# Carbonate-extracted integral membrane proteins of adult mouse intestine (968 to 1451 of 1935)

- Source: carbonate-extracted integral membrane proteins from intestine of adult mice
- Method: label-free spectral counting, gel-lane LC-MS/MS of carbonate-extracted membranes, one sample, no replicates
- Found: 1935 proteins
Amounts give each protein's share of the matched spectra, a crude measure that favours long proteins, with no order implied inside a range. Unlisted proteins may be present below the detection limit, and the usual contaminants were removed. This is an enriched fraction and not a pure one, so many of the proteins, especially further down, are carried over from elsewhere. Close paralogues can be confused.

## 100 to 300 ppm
- Abhd13 — annotated in: membrane
- Abhd4
- Acaa1a — annotated in: peroxisome
- Acat1 — annotated in: mitochondrion
- Aco1 — annotated in: cytoplasm and cytosol
- Adcy6 — annotated in: cell membrane and cell projection
- Adgre5 — annotated in: cell membrane and secreted
- Adpgk — annotated in: secreted
- Adtrp — annotated in: cell membrane
- Afg3l1 — annotated in: mitochondrion
- Agpat4 — annotated in: endoplasmic reticulum
- Agr2 — annotated in: secreted and endoplasmic reticulum
- Aig1 — annotated in: cell membrane
- Akap1 — annotated in: mitochondrion and endoplasmic reticulum
- Aldh16a1
- Alg11 — annotated in: endoplasmic reticulum
- Alg12 — annotated in: endoplasmic reticulum
- Ano9 — annotated in: cell membrane and endoplasmic reticulum
- Anxa6 — annotated in: cytoplasm and melanosome
- Apoo — annotated in: mitochondrion and endoplasmic reticulum
- App — annotated in: cell membrane and membrane
- Aqp11 — annotated in: endoplasmic reticulum and cytoplasmic vesicle membrane
- Arf4 — annotated in: Golgi and membrane
- Arfgap3 — annotated in: cytoplasm and Golgi
- Arg2 — annotated in: mitochondrion
- Arhgap1 — annotated in: cytoplasm
- Arl1 — annotated in: Golgi and membrane
- Arl6ip1 — annotated in: endomembrane system and endoplasmic reticulum
- Armc10 — annotated in: endoplasmic reticulum and mitochondrion
- Arpc1b — annotated in: cytoplasm and cytoskeleton
- Asah1 — annotated in: lysosome and secreted
- Aspn — annotated in: secreted and extracellular space
- Atp11b — annotated in: recycling endosome membrane and early endosome
- Atp1b3 — annotated in: apical cell membrane and basolateral cell membrane
- Atp5mj — annotated in: mitochondrion
- Atp6ap1 — annotated in: endoplasmic reticulum and cytoplasmic vesicle
- Atp6v0c — annotated in: cytoplasmic vesicle and clathrin-coated vesicle membrane
- Atp6v1c1 — annotated in: cytoplasmic vesicle and secretory vesicle
- Atp6v1d — annotated in: membrane and cytoplasmic vesicle
- B4galnt3 — annotated in: Golgi
- Baiap2l1 — annotated in: cytoplasm and cytoskeleton
- Banf1 — annotated in: nucleus and chromosome
- Bet1 — annotated in: endoplasmic reticulum and Golgi
- Bgn — annotated in: secreted and extracellular space
- Bpnt1
- Bpnt2 — annotated in: Golgi
- Bri3bp — annotated in: mitochondrion
- Bst2 — annotated in: Golgi and cell membrane
- Btnl2 — annotated in: membrane
- C1galt1c1 — annotated in: membrane
- Ca9 — annotated in: nucleus and nucleolus
- Cacna2d1 — annotated in: membrane and cell membrane
- Cand1 — annotated in: cytoplasm and nucleus
- Capn5
- Cavin3 — annotated in: cytoplasm and cytosol
- Cbr1 — annotated in: cytoplasm
- Ccdc51 — annotated in: mitochondrion
- Cct7 — annotated in: cytoplasm
- Cct8 — annotated in: cytoplasm and cytoskeleton
- Cd47 — annotated in: cell membrane
- Cd48 — annotated in: cell membrane and membrane raft
- Cd81 — annotated in: cell membrane and basolateral cell membrane
- Cds2 — annotated in: endoplasmic reticulum
- Ceacam1 — annotated in: cell membrane and lateral cell membrane
- Ceacam20 — annotated in: cell projection and microvillus membrane
- Cenpv — annotated in: chromosome and centromere
- Cept1 — annotated in: endoplasmic reticulum and nucleus
- Ces1d — annotated in: endoplasmic reticulum and cytoplasm
- Ces2c — annotated in: microsome and endoplasmic reticulum
- Chchd6 — annotated in: mitochondrion
- Chmp2a — annotated in: late endosome membrane and cytoplasm
- Chmp4b — annotated in: cytoplasm and cytosol
- Cisd2 — annotated in: endoplasmic reticulum and mitochondrion
- Cisd3 — annotated in: mitochondrion
- Clec2d — annotated in: cell membrane
- Clptm1l — annotated in: endoplasmic reticulum
- Clrn3 — annotated in: membrane
- Cnn1
- Copg1 — annotated in: cytoplasm and cytosol
- Coro1a — annotated in: cytoplasm and cytoskeleton
- Coro1b — annotated in: cytoplasm and cytoskeleton
- Cox20 — annotated in: mitochondrion
- Cox7a2 — annotated in: mitochondrion
- Cpt2 — annotated in: mitochondrion
- Cr1l — annotated in: membrane
- Crip1
- Csrp1 — annotated in: nucleus
- Cybc1 — annotated in: endoplasmic reticulum
- Cycs — annotated in: mitochondrion
- Cyfip2 — annotated in: cytoplasm and nucleus
- Cyp27a1 — annotated in: mitochondrion
- Cyp2e1 — annotated in: endoplasmic reticulum and microsome membrane
- Cyp2j5 — annotated in: endoplasmic reticulum and microsome membrane
- D17h6s53e
- Daam1 — annotated in: cytoplasm and cytoskeleton
- Dad1 — annotated in: endoplasmic reticulum
- Dag1 — annotated in: secreted and extracellular space
- Ddx5 — annotated in: nucleus and nucleolus
- Decr2 — annotated in: peroxisome
- Derl1 — annotated in: endoplasmic reticulum
- Dhcr7 — annotated in: endoplasmic reticulum
- Dlat — annotated in: mitochondrion
- Dmd — annotated in: cell membrane and sarcolemma
- Dnaja2 — annotated in: membrane
- Dnajb11 — annotated in: endoplasmic reticulum
- Dnajc5 — annotated in: cytoplasm and cytosol
- Dolpp1 — annotated in: endoplasmic reticulum
- Dync1li1 — annotated in: cytoplasm and chromosome
- Echs1 — annotated in: mitochondrion
- Eef1g
- Efr3a — annotated in: cell membrane and cytoplasm
- Efr3b — annotated in: cell membrane and cytoplasm
- Elapor1 — annotated in: cell membrane and late endosome membrane
- Elmod2
- Emc10 — annotated in: secreted and endoplasmic reticulum
- Emc4 — annotated in: endoplasmic reticulum
- Emc7 — annotated in: endoplasmic reticulum
- Emilin1 — annotated in: secreted and extracellular space
- Endod1 — annotated in: secreted
- Eno3 — annotated in: cytoplasm
- Entpd2 — annotated in: cell membrane
- Entpd6 — annotated in: Golgi and secreted
- Epb41l2 — annotated in: cytoplasm and cytoskeleton
- Ephb2 — annotated in: cell membrane and cell projection
- Erg28 — annotated in: endoplasmic reticulum
- Etf1 — annotated in: cytoplasm
- Etfa — annotated in: mitochondrion
- F11r — annotated in: cell junction and tight junction
- Fabp2 — annotated in: cytoplasm
- Fads2 — annotated in: endoplasmic reticulum
- Fahd1 — annotated in: mitochondrion and cytoplasm
- Fam151a — annotated in: membrane
- Fam210a — annotated in: membrane and mitochondrion
- Fam3a — annotated in: secreted
- Fam8a1
- Fcgrt — annotated in: cell membrane and endosome membrane
- Fhl1 — annotated in: cytoplasm and nucleus
- Fis1 — annotated in: mitochondrion and peroxisome
- Fkbp11 — annotated in: membrane
- G6pc1 — annotated in: endoplasmic reticulum
- G6pc3 — annotated in: endoplasmic reticulum
- gag-pol
- Galnt10 — annotated in: Golgi
- Galnt12 — annotated in: Golgi
- Gcnt3 — annotated in: Golgi
- Gde1 — annotated in: cell membrane and cytoplasmic vesicle membrane
- Gdi2 — annotated in: cytoplasm and membrane
- Ghdc — annotated in: endoplasmic reticulum and nucleus
- Ghitm — annotated in: mitochondrion
- Gimap1 — annotated in: endoplasmic reticulum and Golgi
- Glce — annotated in: Golgi
- Gnaq — annotated in: cell membrane and Golgi
- Golga7 — annotated in: Golgi
- Gpc4 — annotated in: cell membrane and secreted
- Gpr107 — annotated in: cell membrane and Golgi
- Gpr89 — annotated in: Golgi
- Gsdmd — annotated in: cytoplasm and cytosol
- Gstk1 — annotated in: mitochondrion
- Gstm1 — annotated in: cytoplasm
- H1-2 — annotated in: nucleus and chromosome
- H2-T15
- H2az1 — annotated in: nucleus and chromosome
- H3c2 — annotated in: nucleus and chromosome
- Hccs — annotated in: mitochondrion and membrane
- Hgsnat — annotated in: lysosome
- Hhatl — annotated in: endoplasmic reticulum
- Hist2h2aa1 — annotated in: nucleus and chromosome
- Hk2 — annotated in: mitochondrion and cytoplasm
- Hnrnpm — annotated in: nucleus
- Hs2st1 — annotated in: Golgi
- Hsd11b1 — annotated in: endoplasmic reticulum
- Hsd17b10 — annotated in: mitochondrion
- Hsd17b13 — annotated in: lipid droplet and endoplasmic reticulum
- Hsp90aa1 — annotated in: nucleus and cytoplasm
- Htatip2 — annotated in: cytoplasm
- Icam1 — annotated in: membrane
- Idh3a — annotated in: mitochondrion
- Idh3b
- Idh3g — annotated in: mitochondrion
- Ier3ip1 — annotated in: endoplasmic reticulum
- Ifi27l2b — annotated in: mitochondrion
- Igk
- Il10rb — annotated in: membrane
- Irag1 — annotated in: membrane and cytoplasm
- Irgm2 — annotated in: cytoplasmic vesicle membrane and Golgi
- Itfg1 — annotated in: secreted and membrane
- Itgb5 — annotated in: cell membrane
- Itln1 — annotated in: cell membrane and secreted
- Itpr2 — annotated in: endoplasmic reticulum and cytoplasmic vesicle
- Kidins220
- Kras — annotated in: cell membrane and endomembrane system
- Lamc1 — annotated in: secreted and extracellular space
- Lamp2 — annotated in: lysosome and endosome membrane
- Lamtor2 — annotated in: late endosome membrane and lysosome
- Lamtor3 — annotated in: late endosome membrane
- Lap3 — annotated in: cytoplasm
- Ldlr — annotated in: cell membrane and membrane
- Lemd2 — annotated in: nucleus and cytoplasm
- Lgals8 — annotated in: cytoplasmic vesicle and cytoplasm
- Llgl2 — annotated in: cytoplasm
- Lmf1 — annotated in: endoplasmic reticulum
- Lonp2 — annotated in: peroxisome
- Lrrc57 — annotated in: membrane
- Lta4h — annotated in: cytoplasm
- Lypd8l
- Malrd1 — annotated in: cytoplasmic vesicle membrane
- Marchf6 — annotated in: endoplasmic reticulum
- Mavs — annotated in: mitochondrion and peroxisome
- Mboat7 — annotated in: endoplasmic reticulum
- Mccc1 — annotated in: mitochondrion
- Mcur1 — annotated in: mitochondrion
- Me2 — annotated in: mitochondrion
- Mertk — annotated in: cell membrane
- Mff — annotated in: mitochondrion and peroxisome
- Mfsd10 — annotated in: nucleus and cell membrane
- Micos13 — annotated in: mitochondrion
- Micu1 — annotated in: mitochondrion
- mKIAA0024
- Mpeg1 — annotated in: cytoplasmic vesicle membrane and cytoplasmic vesicle
- Mptx2
- Mrc1 — annotated in: endosome membrane and cell membrane
- Mrpl15 — annotated in: mitochondrion
- mt-Nd2 — annotated in: mitochondrion
- Mtch1 — annotated in: mitochondrion
- Mthfd1 — annotated in: cytoplasm
- Mtus1 — annotated in: mitochondrion and Golgi
- Myl6
- Myo18a — annotated in: Golgi and cytoplasm
- Myo1c — annotated in: cytoplasm and nucleus
- Myo5b — annotated in: cytoplasm
- Myorg — annotated in: nucleus and endoplasmic reticulum
- Naalad2 — annotated in: cell membrane
- Nat8 — annotated in: endoplasmic reticulum
- Nat8f4
- Nat8f5 — annotated in: membrane
- Ndc1 — annotated in: nucleus and nuclear pore complex
- Ndrg1 — annotated in: cytoplasm and cytosol
- Ndrg3
- Ndst1 — annotated in: Golgi
- Ndufa11 — annotated in: mitochondrion
- Ndufa2 — annotated in: mitochondrion
- Ndufa3 — annotated in: mitochondrion
- Ndufab1 — annotated in: mitochondrion
- Ndufaf2 — annotated in: mitochondrion
- Ndufb3 — annotated in: mitochondrion
- Ndufs5 — annotated in: mitochondrion
- Npc1 — annotated in: late endosome membrane and lysosome
- Nt5e — annotated in: cell membrane
- Ocln — annotated in: cell membrane and cell junction
- Ogfod3 — annotated in: membrane
- Olfm4 — annotated in: secreted and extracellular space
- Osbp — annotated in: cytoplasm and cytosol
- Otc — annotated in: mitochondrion
- Oxa1l — annotated in: mitochondrion
- P2rx4 — annotated in: cell membrane and lysosome
- Panx1 — annotated in: cell membrane and endoplasmic reticulum
- Papss2
- Parl — annotated in: mitochondrion and nucleus
- Pc — annotated in: mitochondrion
- Pcdh1
- Pcsk1 — annotated in: cytoplasmic vesicle and secretory vesicle
- Pdcd6ip — annotated in: cytoplasm and cytosol
- Pecam1 — annotated in: cell membrane and membrane raft
- Pepd
- Pex10 — annotated in: peroxisome
- Pex11a — annotated in: peroxisome
- Pex11g — annotated in: peroxisome
- Pex13 — annotated in: peroxisome
- Pex26 — annotated in: peroxisome
- Pgm5 — annotated in: cell junction and adherens junction
- Pi4k2a — annotated in: Golgi and membrane raft
- Pigg
- Pigo — annotated in: endoplasmic reticulum
- Pip4p1 — annotated in: late endosome membrane and lysosome
- Pip4p2 — annotated in: late endosome membrane and lysosome
- Pisd — annotated in: mitochondrion and cytoplasm
- Plb1 — annotated in: apical cell membrane
- Plin4 — annotated in: cell membrane and cytoplasm
- Plpp1 — annotated in: cell membrane and apical cell membrane
- Plpp2 — annotated in: membrane and cell membrane
- Plpp6 — annotated in: endoplasmic reticulum and nucleus
- Plscr1 — annotated in: cell membrane and nucleus
- Pof1b — annotated in: cell junction and tight junction
- Prg2 — annotated in: secreted
- Prkar2b — annotated in: cytoplasm and cell membrane
- Prkca — annotated in: cytoplasm and cell membrane
- Ptdss2 — annotated in: endoplasmic reticulum and membrane
- Ptp4a2 — annotated in: cell membrane and early endosome
- Ptpra — annotated in: cell membrane and cell junction
- Ptprd — annotated in: membrane
- Ptprf — annotated in: membrane
- Ptprh — annotated in: cell projection and microvillus membrane
- Ptprk — annotated in: membrane
- Ptrh2 — annotated in: mitochondrion
- Pttg1ip — annotated in: cell membrane and cytoplasm
- Pxmp2 — annotated in: peroxisome
- Rab11a — annotated in: cell membrane and endosome membrane
- Rab19 — annotated in: cell membrane
- Rab22a — annotated in: endosome membrane and cell membrane
- Rab27b — annotated in: membrane and late endosome
- Rab3gap2 — annotated in: cytoplasm and endoplasmic reticulum
- Rab43 — annotated in: cytoplasmic vesicle and phagosome
- Rab4a — annotated in: membrane and cytoplasm
- Rab5b — annotated in: cell membrane and early endosome membrane
- Rab8b — annotated in: cell membrane and cytoplasmic vesicle
- Rabl3
- Rac2 — annotated in: cytoplasm and membrane
- Rack1 — annotated in: cell membrane and cytoplasm
- Ralb — annotated in: cell membrane and midbody
- Rap2b — annotated in: recycling endosome membrane
- Rdh13 — annotated in: mitochondrion
- Reep3 — annotated in: endoplasmic reticulum
- Reep5 — annotated in: endoplasmic reticulum and sarcoplasmic reticulum membrane
- Rft1 — annotated in: endoplasmic reticulum
- Rhoc — annotated in: cell membrane and cleavage furrow
- Rnf121 — annotated in: endoplasmic reticulum
- Rnf170 — annotated in: endoplasmic reticulum
- Rpl10a — annotated in: cytoplasm
- Rpl11 — annotated in: nucleus and nucleolus
- Rpl12 — annotated in: cytoplasm
- Rpl24 — annotated in: cytoplasm
- Rpl27 — annotated in: cytoplasm and cytosol
- Rpl27a — annotated in: cytoplasm
- Rpl29 — annotated in: cytoplasm
- Rpl31 — annotated in: cytoplasm
- Rpl32 — annotated in: cytoplasm
- Rpl34 — annotated in: cytoplasm and cytosol
- Rpl35 — annotated in: cytoplasm
- Rpl36 — annotated in: cytoplasm and cytosol
- Rpl37a — annotated in: cytoplasm
- Rpl38 — annotated in: cytoplasm
- Rps13 — annotated in: cytoplasm and nucleus
- Rps16 — annotated in: cytoplasm and nucleus
- Rps17 — annotated in: cytoplasm and nucleus
- Rps18 — annotated in: cytoplasm
- Rps19 — annotated in: cytoplasm and nucleus
- Rps26 — annotated in: cytoplasm and cytosol
- Rpsa — annotated in: cell membrane and cytoplasm
- Rtn3 — annotated in: endoplasmic reticulum and Golgi
- Rtn4 — annotated in: endoplasmic reticulum and cell membrane
- Sc5d — annotated in: endoplasmic reticulum
- Scamp1 — annotated in: Golgi and recycling endosome membrane
- Scamp2 — annotated in: Golgi and recycling endosome membrane
- Scfd2
- Sco2 — annotated in: mitochondrion
- Scp2 — annotated in: cytoplasm and peroxisome
- Sdf2l1 — annotated in: endoplasmic reticulum
- Sdhc — annotated in: mitochondrion
- Sdhd — annotated in: mitochondrion
- Sec24d
- Sec31a — annotated in: cytoplasm and cytoplasmic vesicle
- Sec61b — annotated in: endoplasmic reticulum
- Sec61g — annotated in: endoplasmic reticulum
- Sec62 — annotated in: endoplasmic reticulum
- Selenoi — annotated in: endoplasmic reticulum
- Selenos — annotated in: endoplasmic reticulum and cytoplasm
- Serpinb1a — annotated in: secreted and cytoplasm
- Sidt2 — annotated in: lysosome and cell membrane
- Sigirr — annotated in: membrane
- Slc12a9 — annotated in: cell membrane and lysosome
- Slc1a5 — annotated in: cell membrane and melanosome
- Slc23a1 — annotated in: cell membrane
- Slc25a35 — annotated in: mitochondrion
- Slc25a51 — annotated in: mitochondrion
- Slc28a1 — annotated in: cell membrane and apical cell membrane
- Slc30a1 — annotated in: cell membrane and basolateral cell membrane
- Slc30a5 — annotated in: Golgi and cytoplasmic vesicle
- Slc30a6 — annotated in: Golgi
- Slc30a7 — annotated in: Golgi and cytoplasmic vesicle
- Slc31a1 — annotated in: cell membrane and early endosome membrane
- Slc35a3 — annotated in: Golgi
- Slc35b1 — annotated in: endoplasmic reticulum
- Slc35b2 — annotated in: Golgi
- Slc35c1 — annotated in: Golgi
- Slc35e1 — annotated in: membrane
- Slc35f6 — annotated in: mitochondrion and lysosome
- Slc38a10 — annotated in: membrane
- Slc39a11 — annotated in: cell membrane and nucleus
- Slc39a9 — annotated in: Golgi and cell membrane
- Slc44a4 — annotated in: membrane and apical cell membrane
- Slc51a — annotated in: cell membrane and endoplasmic reticulum
- Slc51b — annotated in: cell membrane
- Slc52a2 — annotated in: cell membrane
- Slc5a12 — annotated in: apical cell membrane
- Slc5a4a — annotated in: cell membrane
- Slc5a4b — annotated in: cell membrane
- Slc5a8 — annotated in: apical cell membrane
- Slc6a20b — annotated in: apical cell membrane
- Slc6a6 — annotated in: cell membrane
- Slc7a1 — annotated in: cell membrane
- Slc7a9 — annotated in: apical cell membrane
- Slc9a2 — annotated in: apical cell membrane
- Smdt1 — annotated in: mitochondrion
- Smpd4 — annotated in: endoplasmic reticulum and Golgi
- Smtn — annotated in: cytoplasm and cytoskeleton
- Snd1 — annotated in: cytoplasm and nucleus
- Sntb2 — annotated in: membrane and cytoplasmic vesicle
- Soat1 — annotated in: endoplasmic reticulum
- Sort1 — annotated in: Golgi and endosome membrane
- Spint2 — annotated in: cell membrane and cytoplasm
- Spns1 — annotated in: lysosome
- Spryd7
- Sqle — annotated in: microsome membrane and endoplasmic reticulum
- Ssr1 — annotated in: endoplasmic reticulum
- Ssr3 — annotated in: endoplasmic reticulum
- St3gal6 — annotated in: Golgi
- St6gal1 — annotated in: Golgi and secreted
- St6galnac2 — annotated in: Golgi
- Steap3 — annotated in: endosome membrane
- Stim2 — annotated in: endoplasmic reticulum
- Stk16 — annotated in: cytoplasm and perinuclear region
- Stx16 — annotated in: Golgi
- Stx17 — annotated in: endoplasmic reticulum and smooth endoplasmic reticulum membrane
- Stx4 — annotated in: cell membrane and cell projection
- Stx6 — annotated in: Golgi and recycling endosome membrane
- Stx7 — annotated in: early endosome membrane
- Styk1 — annotated in: membrane
- Sult1b1 — annotated in: cytoplasm
- Sun1 — annotated in: nucleus and cytoplasmic vesicle
- Sun2 — annotated in: nucleus and endosome membrane
- Surf1 — annotated in: mitochondrion
- Synm — annotated in: cytoplasm and cytoskeleton
- Sypl1 — annotated in: cytoplasmic vesicle membrane and melanosome
- Tapt1 — annotated in: cytoplasm and cytoskeleton
- Tcp1 — annotated in: cytoplasm and cytosol
- Tes — annotated in: cytoplasm and cell junction
- Thy1 — annotated in: cell membrane
- Timm23 — annotated in: mitochondrion
- Timm29 — annotated in: mitochondrion
- Tjp2 — annotated in: cell junction and adherens junction
- Tkfc
- Tm7sf2 — annotated in: endoplasmic reticulum and microsome membrane
- Tmc5 — annotated in: membrane
- Tmcc3 — annotated in: endoplasmic reticulum
- Tmco1 — annotated in: endoplasmic reticulum and Golgi
- Tmed3 — annotated in: endoplasmic reticulum and Golgi
- Tmed5 — annotated in: endoplasmic reticulum and Golgi
- Tmem109 — annotated in: nucleus and endoplasmic reticulum
- Tmem165 — annotated in: Golgi
- Tmem176b — annotated in: nucleus
- Tmem19 — annotated in: membrane
- Tmem259 — annotated in: endoplasmic reticulum
- Tmem30a — annotated in: membrane and cell membrane
- Tmem41a — annotated in: membrane
- Tmem59 — annotated in: late endosome membrane and lysosome
- Tmem87a — annotated in: cell membrane and Golgi
- Tmem87b — annotated in: Golgi
- Tmem94 — annotated in: endoplasmic reticulum
- Tmprss4 — annotated in: cell membrane and secreted
- Tmt1a
- Tomm20 — annotated in: mitochondrion
- Tomm22 — annotated in: mitochondrion
- Tpd52
- Tpd52l2
- Trim28 — annotated in: nucleus
- Trim31 — annotated in: cytoplasm and mitochondrion
- Trp53i11 — annotated in: membrane
- Tspan15 — annotated in: cell membrane and late endosome membrane
- Tspo — annotated in: mitochondrion and membrane
- Ttyh2 — annotated in: cell membrane
- Tuba4a — annotated in: cytoplasm and cytoskeleton
- Tyw1
- Ubac2 — annotated in: endoplasmic reticulum
- Ube2g2 — annotated in: endoplasmic reticulum and lipid droplet
- Ube2j1 — annotated in: endoplasmic reticulum
- Ubxn4 — annotated in: endoplasmic reticulum and nucleus
- Ufl1 — annotated in: endoplasmic reticulum and cytoplasm
- Ugt1a9 — annotated in: endoplasmic reticulum
- Ugt2b37
- Uqcrh — annotated in: mitochondrion
- Usp33 — annotated in: cytoplasm and perinuclear region
- Vcl — annotated in: cell membrane and cell junction
- Vkorc1l1 — annotated in: endoplasmic reticulum
- Vps35 — annotated in: cytoplasm and membrane
- Vps4b — annotated in: late endosome membrane
- Vti1a — annotated in: Golgi
- Vwa8 — annotated in: mitochondrion
- Wdr1 — annotated in: cytoplasm and cytoskeleton
- Xdh — annotated in: cytoplasm and peroxisome
- Xpnpep1 — annotated in: cytoplasm and cytosol
- Yif1a — annotated in: endoplasmic reticulum and Golgi
- Yipf3 — annotated in: cell membrane and Golgi
- Zdhhc21 — annotated in: Golgi and cell membrane
- Zfpl1 — annotated in: Golgi